## LOC100284109 (Ribosome-recycling factor_ chloroplastic) in Zea mays

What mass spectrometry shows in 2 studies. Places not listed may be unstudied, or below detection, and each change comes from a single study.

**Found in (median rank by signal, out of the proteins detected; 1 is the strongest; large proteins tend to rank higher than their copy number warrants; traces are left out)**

leaf; rank 940 of 1500 (1 study)
root; rank 3400 of 5200 (1 study)

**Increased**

PEG osmotic stress vs control in tolerant line [leaves of popcorn maize seedlings of the osmotic-tolerant inbred line 1824-2]: 2.1-fold (n=3)